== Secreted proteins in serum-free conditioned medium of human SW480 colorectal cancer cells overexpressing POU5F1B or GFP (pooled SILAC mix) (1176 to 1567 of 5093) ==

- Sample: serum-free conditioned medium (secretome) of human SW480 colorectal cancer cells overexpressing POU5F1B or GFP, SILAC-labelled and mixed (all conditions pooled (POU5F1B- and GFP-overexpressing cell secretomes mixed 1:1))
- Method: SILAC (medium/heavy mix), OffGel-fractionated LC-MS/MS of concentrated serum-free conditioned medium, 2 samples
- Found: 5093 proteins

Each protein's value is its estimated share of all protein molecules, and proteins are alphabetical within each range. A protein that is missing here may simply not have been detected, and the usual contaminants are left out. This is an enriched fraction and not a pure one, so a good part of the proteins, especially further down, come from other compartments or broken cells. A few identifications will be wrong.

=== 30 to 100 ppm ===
Symbol	Known location
ABHD10	mitochondrion
ACAA2	mitochondrion
ACE	cell membrane and cytoplasm
ACO2	mitochondrion
ACOT13	cytoplasm and cytosol
ACTR1A	cytoplasm and cytoskeleton
ACVR1B	cell membrane
ACYP2	
ADAM17	cell membrane
ADAM9	cell membrane and secreted
ADK	nucleus and cytoplasm
AGA	lysosome
AGO2	cytoplasm and p-body
AIDA	
AKAP12	cytoplasm and cell cortex
AKR1C3	cytoplasm
ANXA11	cytoplasm and melanosome
AP2A1	cell membrane and membrane
AP2B1	cell membrane and membrane
AP2S1	cell membrane and membrane
API5	nucleus and cytoplasm
APOBEC3G	cytoplasm and nucleus
APRT	cytoplasm
ARIH2	nucleus and cytoplasm
ARPP19	cytoplasm
ATP6AP2	endoplasmic reticulum and lysosome
ATP6V1B2	apical cell membrane and melanosome
B4GALT1	Golgi and cell membrane
BCAP31	endoplasmic reticulum
BCAT2	mitochondrion
BCL2L2	mitochondrion
BMP4	secreted and extracellular space
BMP7	secreted
C11orf54	nucleus and cytoplasm
CAD	cytoplasm and nucleus
CADM1	cell membrane and synapse
CAPNS1	cytoplasm and cell membrane
CARHSP1	cytoplasm and p-body
CAT	peroxisome
CBR3	cytoplasm
CCDC12	
CD276	membrane
CDA	
CDCP1	cell membrane and secreted
CENPF	cytoplasm and perinuclear region
CEP170B	cytoplasm and cytoskeleton
CETN2	cytoplasm and cytoskeleton
CHLSN	secreted
CHMP1B	cytoplasm and cytosol
CHMP3	cytoplasm and cytosol
CLN5	lysosome and membrane
COA6	mitochondrion
COPS2	cytoplasm and nucleus
COPS4	cytoplasm and nucleus
CPOX	mitochondrion
CROCC	cytoplasm and cytoskeleton
CSE1L	cytoplasm and nucleus
CTSH	lysosome
CTSS	lysosome and secreted
CUTC	cytoplasm and nucleus
CYB5B	mitochondrion
DBNL	cytoplasm and cytoskeleton
DDB2	nucleus and chromosome
DDX21	nucleus and nucleolus
DFFA	cytoplasm
DHX9	nucleus and nucleoplasm
DIABLO	mitochondrion and cytoplasm
DLG1	cell membrane and basolateral cell membrane
DNAAF10	dynein axonemal particle
DNAJA1	membrane and cytoplasm
DNAJB6	cytoplasm and perinuclear region
DNAJC9	nucleus and cytoplasm
DOHH	
DPP7	lysosome and cytoplasmic vesicle
DSG2	cell membrane and cell junction
EEA1	cytoplasm and early endosome membrane
EEF1A2	endoplasmic reticulum
EFNB2	cell membrane and cell junction
EHD1	recycling endosome membrane and early endosome membrane
EIF3A	cytoplasm
EIF3C/EIF3CL	cytoplasm
EIF3D	cytoplasm
EIF3H	cytoplasm
EIF3L	cytoplasm
EIF3M	cytoplasm
EIF4EBP2	cytoplasm and nucleus
EIF5B	cytoplasm
ENO3	cytoplasm
EPCAM	lateral cell membrane and cell junction
EPHA2	cell membrane and cell projection
EPHB2	cell membrane and cell projection
ESM1	secreted
EXOSC7	nucleus and nucleolus
F11R	cell junction and tight junction
FABP1	cytoplasm
FAM136A	
FAM20B	Golgi
FAM234A	membrane
FAT1	cell membrane and nucleus
FGFR1	cell membrane and nucleus
FHL1	cytoplasm and nucleus
FNTA	
FXR1	cytoplasm and cytoplasmic ribonucleoprotein granule
G3BP2	cytoplasm and stress granule
GALNT12	Golgi
GART	
GCLM	
GMDS	
GRPEL1	mitochondrion
GUSB	lysosome
GYG1	cytoplasm and nucleus
GZMB	secreted and cytolytic granule
H3-7	nucleus and chromosome
H6PD	endoplasmic reticulum
HADH	mitochondrion
HDHD2	
HEBP1	cytoplasm
HINT2	mitochondrion
HMBS	cytoplasm and cytosol
HTRA1	cell membrane and secreted
ICOSLG	cell membrane
IDI1	peroxisome
IGF1	secreted
IL1RAP	cell membrane and secreted
INHBB	secreted
ITGA3	cell membrane and cell projection
ITGA6	cell membrane
ITGB4	cell membrane and cell junction
KHDRBS1	nucleus and cytoplasm
KHSRP	nucleus and cytoplasm
KIF4A	nucleus and cytoplasm
KRAS	cell membrane and endomembrane system
KYAT3	
LAMA3	secreted and extracellular space
LANCL1	cytoplasm and cell membrane
LBR	nucleus and endoplasmic reticulum
LFNG	Golgi
LGALS7	cytoplasm and nucleus
LMNB2	nucleus
LRRFIP1	nucleus and cytoplasm
LSM4	nucleus
LTBP3	secreted and extracellular space
LTBP4	secreted and extracellular space
MAN1B1	endoplasmic reticulum
MAN2B1	lysosome
MAN2B2	secreted
MAP4	cytoplasm and cytoskeleton
MATR3	nucleus
MCM2	nucleus and chromosome
MCM7	nucleus and chromosome
MEMO1	
MESD	endoplasmic reticulum
METTL1	nucleus
MEX3D	cytoplasm and nucleus
MLEC	endoplasmic reticulum
MPI	cytoplasm
MRC2	membrane
MRTFB	nucleus
MRTO4	nucleus and nucleolus
MST1	secreted
MT1X/MT1G/MT2A/…	
MVB12A	cytoplasm and nucleus
NAA15	cytoplasm and nucleus
NADSYN1	
NAE1	cell membrane
NAXD	mitochondrion
NCAM1	cell membrane and secreted
NDUFAB1	mitochondrion
NENF	secreted and extracellular space
NHLRC3	secreted
NHP2	nucleus and nucleolus
NIFK	nucleus and nucleolus
NIPSNAP3A	cytoplasm and cytosol
NOP10	nucleus and nucleolus
NOP16	nucleus and nucleolus
NQO2	cytoplasm
NR2C2AP	nucleus
NRDC	mitochondrion and cell projection
NT5E	cell membrane
NUDT14	cytoplasm
NUDT15	
NUDT21	nucleus and cytoplasm
NUDT9	mitochondrion
NUP37	chromosome and centromere
OCIAD1	endosome
OGFOD1	cytoplasm and nucleus
OSTF1	cytoplasm
PAAF1	
PADI1	cytoplasm
PAICS	
PBDC1	
PCNP	nucleus
PCOLCE	secreted
PDLIM4	cytoplasm and cytoskeleton
PDLIM5	postsynaptic density and presynapse
PDXP	cytoplasm and cytosol
PFDN1	
PFDN6	
PITPNB	Golgi and endoplasmic reticulum
PLEKHB2	recycling endosome membrane
POGLUT3	endoplasmic reticulum
PPAT	
PPIH	nucleus and cytoplasm
PPP1R14B	cytoplasm
PPP6C	mitochondrion and cytoplasm
PRMT5	cytoplasm and nucleus
PROS1	secreted
PSIP1	nucleus
PSMB10	cytoplasm and nucleus
PSMC1	cytoplasm and nucleus
PSMC2	cytoplasm
PSMC3	cytoplasm and nucleus
PSMC4	cytoplasm and nucleus
PSMD1	
PSMD13	
PSMD14	
PSMD3	
PSMD4	
PSMD7	
PSMF1	cytoplasm and endoplasmic reticulum
PSMG1	cytoplasm and endoplasmic reticulum
PSMG4	
PTK2B	cytoplasm and perinuclear region
PTPRK	cell junction and adherens junction
QPRT	
RAB35	cell membrane and membrane
RAD23A	nucleus
RAMAC/RAMACL	nucleus
RAP1B/RAP1BL	cell membrane and cytoplasm
RARS1	cytoplasm and cytosol
RCN2	endoplasmic reticulum
REEP5	endoplasmic reticulum and sarcoplasmic reticulum membrane
RNASE6	secreted and lysosome
RNMT	nucleus
RPAP3	
RPL13A/RPL13AP3	cytoplasm
RPL14	cytoplasm
RPL27A	cytoplasm
RPL29	cytoplasm
RPL3	nucleus and nucleolus
RPL32	cytoplasm
RPL34	cytoplasm and cytosol
RPL35	cytoplasm
RPL35A	cytoplasm
RPL4	cytoplasm
RPL8	cytoplasm
RPS13	cytoplasm and nucleus
RPS17	cytoplasm and nucleus
RPS2	cytoplasm and nucleus
RRBP1	endoplasmic reticulum
RRM2	cytoplasm and nucleus
RRP1B	nucleus and nucleolus
SARS1	cytoplasm and nucleus
SBDS	cytoplasm and nucleus
SCRN3	
SDF2	secreted
SDF2L1	endoplasmic reticulum
SDSL	
SEMA4D	cell membrane
SEPTIN7	cytoplasm and chromosome
SEZ6L2	cell membrane and endoplasmic reticulum
SF3A3	nucleus
SF3B1	nucleus
SF3B2	nucleus
SF3B5	nucleus
SHPK	cytoplasm
SLC16A1	cell membrane and basolateral cell membrane
SLC38A10	membrane
SLC39A10	cell membrane and apical cell membrane
SMG9	
SNRPA1	nucleus
SNRPB2	nucleus
SNRPF	cytoplasm and cytosol
SPOCK2	secreted and extracellular space
SRSF6	nucleus
SUGT1	cytoplasm and nucleus
SULF2	endoplasmic reticulum and Golgi
SUPT5H	nucleus
TACSTD2	membrane
TAF15	nucleus and cytoplasm
TCEA1	nucleus
TGFB2	secreted and extracellular space
TGOLN2	cell membrane and Golgi
THOC1	nucleus and nucleoplasm
THUMPD2	nucleus
TIMM13	mitochondrion
TK1	cytoplasm
TMEM132A	Golgi and endoplasmic reticulum
TMOD3	cytoplasm and cytoskeleton
TMPO	nucleus and chromosome
TNFRSF12A	membrane
TNFRSF1B	cell membrane and secreted
TNFRSF21	cell membrane
TOM1L1	Golgi and endosome membrane
TPD52	
TRA2A	nucleus
TRA2B	nucleus
TREML2	cell membrane
TSPAN6	membrane
TXLNA	
UBE2G1	
UBE2R2	
UBQLN1	cytoplasm and nucleus
UBQLN2	cytoplasm and nucleus
UQCRH	mitochondrion
USP5	cytoplasm and stress granule
VASP	cytoplasm and cytoskeleton
VBP1	cytoplasm and nucleus
VEGFA	cytoplasm and nucleus
VPS28	cell membrane and late endosome membrane
VPS35	cytoplasm and membrane
VPS45	Golgi and endosome membrane
VTA1	cytoplasm and endosome membrane
WDR4	nucleus and chromosome
WDR45B	preautophagosomal structure and lysosome
WDR82	nucleus and chromosome
XPNPEP1	cytoplasm and cytosol
XPO1	cytoplasm and nucleus
XYLT2	Golgi and secreted
ZPR1	nucleus and nucleolus
ZYX	cytoplasm and cytoskeleton

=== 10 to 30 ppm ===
Gene	Known location
AASDHPPT	cytoplasm and cytosol
ACBD7	
ATP5F1B	mitochondrion
BAG5	
BMP1	Golgi and secreted
BRK1	cytoplasm and cytoskeleton
BZW2	cytoplasm
C5orf22	
CFD	secreted
CHMP1A	cytoplasm and endosome membrane
CNOT3	cytoplasm and nucleus
COPS6	nucleus and cytoplasm
CREB1/CREM	nucleus
CRTAP	secreted and extracellular space
CTH	cytoplasm
DDR1	cell membrane and secreted
DLK2	membrane
DSP	cell junction and desmosome
EFNA4	cell membrane and secreted
EFTUD2	nucleus
EHD4	early endosome membrane and recycling endosome membrane
EIF3E	cytoplasm and nucleus
EIF4A3	nucleus and cytoplasm
ENPP2	secreted
EPRS1	cytoplasm and cytosol
ERAP2	endoplasmic reticulum
FAIM	cytoplasm
FBLN5	secreted and extracellular space
FSTL3	secreted and nucleus
GCNT1	Golgi
GON7	nucleus
HMOX2	microsome membrane and endoplasmic reticulum
HNRNPDL	nucleus and cytoplasm
HNRNPUL1	nucleus
HRAS	cell membrane and Golgi
MACROH2A1	nucleus and chromosome
MSI2	cytoplasm
NBEA	cytoplasm and membrane
NIT1	mitochondrion and cytoplasm
NPM3	nucleus and nucleolus
PALM2AKAP2	apical cell membrane
PCOLCE2	secreted
PDLIM7	cytoplasm and cytoskeleton
PFKM	cytoplasm
PREP	cytoplasm
PUF60	nucleus
RAB6A	Golgi and cytoplasmic vesicle
RBBP9	
RPL23A	cytoplasm and nucleus
RPS11	cytoplasm and nucleus
RPS24	cytoplasm and nucleus
SAFB	nucleus
SDK1	cell membrane and synapse
SELENBP1	nucleus and cytoplasm
SEPTIN9	cytoplasm and cytoskeleton
SERPINB8	cytoplasm
SNRPE	cytoplasm and cytosol
SRI	cytoplasm and sarcoplasmic reticulum membrane
SSNA1	nucleus and cytoplasm
SYT1	cytoplasmic vesicle and secretory vesicle membrane
TBCB	cytoplasm and cytoskeleton
TBK1	cytoplasm
TIPRL	cytoplasm
TKFC	
TLN1	cell projection and ruffle membrane
TP53BP1	nucleus and chromosome
TSTD1	cytoplasm and perinuclear region
UBL5	cytoplasm and nucleus
UBR7	
VAMP3	early endosome membrane and recycling endosome membrane
YTHDF2	cytoplasm and cytosol